**Acyl-Coenzyme A dehydrogenase family, member 12 (Acad12), Mus musculus [D3Z7X0]**

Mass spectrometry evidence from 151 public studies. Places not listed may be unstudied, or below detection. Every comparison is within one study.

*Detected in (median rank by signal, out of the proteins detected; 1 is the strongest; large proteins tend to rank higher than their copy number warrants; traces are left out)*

- right atrium; rank 250 of 5500 (1 study)
- kidney tubules; rank 290 of 6100 (2 studies, 290 to 300)
- left atrium; rank 280 of 5500 (1 study)
- heart infarct border zone; rank 220 of 2900 (1 study)
- heart; rank 280 of 3800 (24 studies, middle half 230 to 380)
- left ventricle; rank 340 of 4800 (3 studies, 210 to 360)
- right ventricle; rank 360 of 4900 (3 studies, 280 to 380)
- soleus muscle; rank 640 of 5000 (3 studies, 630 to 650)
- skeletal muscle fibers; rank 400 of 1700 (2 studies, 370 to 420)
- adipose tissue; rank 820 of 6500 (1 study)
- pancreatic islets; rank 880 of 7200 (2 studies, 610 to 1100)
- quadriceps muscle; rank 670 of 3100 (3 studies, 580 to 960)
- brown adipose tissue; rank 680 of 3000 (4 studies, 410 to 920)
- skeletal muscle; rank 730 of 3200 (8 studies, middle half 650 to 1100)
- gastrocnemius muscle; rank 970 of 4700 (2 studies, 840 to 1100)
- orthotopic ovarian tumor; rank 440 of 930 (1 study)
- thoracic aorta; rank 1300 of 7900 (1 study)
- kidney; rank 1300 of 5800 (13 studies, middle half 1000 to 1500)
- triceps brachii muscle; rank 810 of 2000 (1 study)
- gonadal adipose tissue; rank 1500 of 6400 (1 study)
- astrocytes; rank 1600 of 6200 (1 study)
- stomach; rank 1900 of 7700 (3 studies, 1800 to 5000)
- hepatocytes; rank 1900 of 7100 (2 studies, 1000 to 2700)
- muscle; rank 1300 of 3500 (1 study)
- subcutaneous white adipose tissue; rank 1900 of 6100 (1 study)
- rectus femoris muscle; rank 1300 of 2700 (1 study)
- tibialis anterior muscle; rank 1400 of 3000 (1 study)
- pancreas; rank 2300 of 7900 (1 study)
- microglia; rank 1900 of 5200 (3 studies, 1800 to 2000)
- lung; rank 2500 of 7400 (6 studies, 1400 to 5100)
- liver; rank 2200 of 5700 (33 studies, middle half 1600 to 2600)
- testis; rank 2400 of 6600 (4 studies, 740 to 2900)
- brain endothelial cells; rank 2400 of 6400 (2 studies, 2300 to 2500)
- sperm; rank 2000 of 4200 (3 studies, 990 to 2700)
- small intestine epithelium; rank 2200 of 4900 (1 study)
- intestinal epithelial cells; rank 2700 of 7300 (1 study)
- kidney glomerulus; rank 3100 of 8800 (1 study)
- gonadal white adipocytes; rank 3000 of 7600 (1 study)
- aorta; rank 2400 of 4800 (1 study)
- thalamus; rank 3600 of 8800 (1 study)
- large intestine; rank 3300 of 7300 (1 study)
- cerebellum; rank 3300 of 6900 (1 study)
- thymus; rank 4100 of 8000 (1 study)
- cortical astrocytes; rank 3700 of 6500 (1 study)
- bone marrow-derived macrophages; rank 3700 of 6400 (2 studies, 3700 to 3800)
- IMG microglial cells; rank 4100 of 7700 (2 studies, 3900 to 4300)
- spleen; rank 4400 of 8300 (3 studies, 3400 to 5000)
- glomeruli; rank 4900 of 9700 (1 study)
- fibroblasts; rank 4400 of 7900 (1 study)
- intestine; rank 4400 of 8000 (1 study)
- NSC-34 cells; rank 4000 of 6300 (1 study)
- proximal colon; rank 3900 of 5900 (1 study)
- N9 microglia; rank 4200 of 6300 (1 study)
- distal colon; rank 4100 of 6000 (1 study)
- brain; rank 4400 of 6900 (5 studies, 3200 to 6600)
- spinal cord stem cell cultures; rank 4700 of 7700 (1 study)
- hippocampus; rank 4900 of 7900 (2 studies, 4700 to 5000)
- CD8+ T cells; rank 4400 of 6500 (1 study)
- bone marrow; rank 4900 of 7600 (2 studies, 3900 to 5900)
- podocytes; rank 4900 of 7400 (1 study)
- forebrain; rank 5100 of 7600 (1 study)
- hepatoma cells; rank 5900 of 8600 (1 study)

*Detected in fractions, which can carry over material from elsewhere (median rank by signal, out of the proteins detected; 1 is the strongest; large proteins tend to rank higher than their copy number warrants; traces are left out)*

- heart left ventricle, soluble fraction; rank 230 of 3800 (1 study)
- heart, membranes; rank 250 of 2700 (1 study)
- heart, mitochondria; rank 190 of 1200 (8 studies, middle half 180 to 310)
- brown adipose tissue, mitochondria; rank 330 of 2600 (2 studies, 270 to 390)
- kidney, mitochondria; rank 290 of 1600 (1 study)
- skeletal muscle, mitochondria; rank 260 of 1000 (1 study)
- kidney tubular epithelial cells, mitochondria; rank 360 of 1400 (1 study)
- brown adipocytes, mitochondria; rank 680 of 3200 (1 study)
- skeletal muscle, soluble fraction; rank 810 of 3100 (1 study)
- kidney, nuclear extract; rank 1800 of 7200 (1 study)
- gonadal white adipocytes, culture medium; rank 2000 of 6900 (1 study)

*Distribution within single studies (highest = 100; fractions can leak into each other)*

- kidney 100, liver 48, brain 22
- kidney 100, liver 31, brain 15
- heart 100, skeletal muscle 13, kidney 9, gonadal adipose tissue 7, down to brain 1

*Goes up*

- 4 weeks vs 1 week of age [brain of C57BL/6J mice]: quantified only in 4 weeks (n=9)
- 12 weeks high-fat diet vs chow diet, in wild type [brown adipose tissue of mice]: 1.3-fold (n=4)
- 4 weeks vs 1 week of age [kidney of C57BL/6J mice]: 4-fold (n=10)
- IMT vs vehicle, both on a chow diet [liver tissue of adult male C57BL/6N mice on a chow diet]: 1.8-fold (n=3)
- IMT vs vehicle, both on a high-fat diet [liver tissue of adult male C57BL/6N mice on a high-fat diet]: 1.6-fold (n=3)
- high-fat diet vs chow diet, both vehicle-treated [liver tissue of adult male C57BL/6N mice on a high-fat diet vs liver tissue of adult male C57BL/6N mice on a chow diet]: 1.6-fold (n=3)

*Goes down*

- cold (6 °C) for 7 days vs thermoneutrality (30 °C) [crude mitochondrial fraction from brown adipose tissue of adult mice]: 1.7-fold (n=3)
- CD3/CD28 activation for 48 h vs non-stimulated, empty vector [primary CD4+ T cells from mice transduced with an empty vector]: 1.6-fold (n=4)
- CD3/CD28 stimulation for 48 h vs not stimulated, Foxk1 knockout [CD8+ T cells from wild-type mice]: 1.8-fold (n=4)
- Ssbp1 knockout vs control [ultrapure mitochondria isolated from hearts of 17-week-old mice]: 1.4-fold (n=5)
- heterozygous Chchd10 mutant knock-in vs wild type [heart tissue of mice]: 1.8-fold (n=4)
- Tfam knockout vs control [Percoll-purified mitochondria from hearts of mice]: 1.9-fold (n=2)
- Mterf4 knockout vs control [Percoll-purified mitochondria from hearts of mice]: 1.9-fold (n=4)
- Lrpprc knockout vs control [Percoll-purified mitochondria from hearts of mice]: 2-fold (n=3)
- db/db diabetes vs lean db/m, both treated with AAV9-GFP [heart tissue of adult mice (db/m or db/db, C57BLKS/J background)]: 1.7-fold (n=4)
- Rbm20-R636Q homozygous (DCM) vs wild type, both given PBS [hearts of mice]: 1.3-fold (n=4)
- Rbm20 R636Q knock-in vs wild type [NP-40 soluble fraction of left ventricles of 14-17 week old mice]: 1.5-fold (n=6)
- LPS (24 h) vs untreated, in wild type cells [immortalized adult-derived mouse microglial (IMG) cells]: 1.9-fold (n=3)
- LPS (24 h) vs untreated, in Kdm5b knockout cells [immortalized adult-derived mouse microglial (IMG) cells]: 2-fold (n=3)
- wild-type Citrobacter rodentium infection vs uninfected [intestinal epithelial cells isolated from the colon of mice]: 2.3-fold (n=2)
- unilateral ureteral obstruction vs sham operation [kidney of adult mice]: 4.6-fold (n=5)
- liver-specific Uox knockout vs control [kidney of mice with hepatocyte-specific Uox deletion and control mice]: 1.6-fold (n=6)
- Slc6a6 (TauT) knockout vs wild type [Lin-negative leukemia stem cells sorted from spleens of leukemic mice]: 1.8-fold (n=5)
- high-fat diet, L-NAME and chronic hypoxia vs standard chow diet [right ventricle of adult mice]: 1.6-fold (n=4)
- chronic hypoxia vs standard chow diet (normoxia) [right ventricle of adult mice]: 1.5-fold (n=4)
- chronic hypoxia added to high-fat diet and L-NAME vs high-fat diet and L-NAME alone [right ventricle of adult mice]: 1.5-fold (n=5)
- smooth muscle-specific LRP1 knockout vs wild type [superior mesenteric artery of 14-week-old mice]: quantified only in wild type (n=4)

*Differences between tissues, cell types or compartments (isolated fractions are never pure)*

- kidney vs brain [Mus musculus]: 4.5-fold higher (n=2)
- kidney vs brain [Mus musculus]: 6.7-fold higher (n=2)
- kidney vs liver, ZT4 [Mus musculus nuclear extract]: 4.6-fold higher (n=3)
- kidney vs liver, ZT7 [Mus musculus nuclear extract]: 4.3-fold higher (n=3)
- kidney vs liver, ZT10 [Mus musculus nuclear extract]: 3.6-fold higher (n=3)
- left atrium vs left ventricle [heart tissue of mice]: 1.8-fold lower (n=3)
- liver vs brain [Mus musculus]: 2.2-fold higher (n=2)
- liver vs brain [Mus musculus]: 2.1-fold higher (n=2)
- lung vs liver, ZT10 [Mus musculus nuclear extract]: 2.2-fold lower (n=3)